PURB – Purine rich element binding protein B, Bos taurus

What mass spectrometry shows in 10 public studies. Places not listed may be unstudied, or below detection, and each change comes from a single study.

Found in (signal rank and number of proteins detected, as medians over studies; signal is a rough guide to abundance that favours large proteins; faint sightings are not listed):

submandibular gland	no. 710 of 3100 (1 study)
cumulus cells	no. 1200 of 2100 (1 study)
rumen epithelium	no. 1500 of 3000 (1 study)
granulosa cells	no. 1800 of 4100 (1 study)
testis	no. 1900 of 4400 (1 study)
MDBK cells (Bos taurus with Caprine alphaherpesvirus 1)	no. 1800 of 3100 (1 study)
MDBK cells	no. 1800 of 3100 (1 study)
anterior pituitary	no. 2600 of 3800 (1 study)
kidney	no. 3100 of 5200 (1 study)

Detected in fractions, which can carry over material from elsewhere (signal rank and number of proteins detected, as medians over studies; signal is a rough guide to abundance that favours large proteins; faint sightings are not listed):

oviduct, decellularized extracellular matrix	no. 540 of 2500 (1 study)
endometrium, decellularized extracellular matrix	no. 530 of 1900 (1 study)

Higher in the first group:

primary bovine myoblast lines derived from skeletal muscle and expanded in culture; conventional differentiation medium vs undifferentiated myoblasts in myoblast medium: 1.5x (n=2)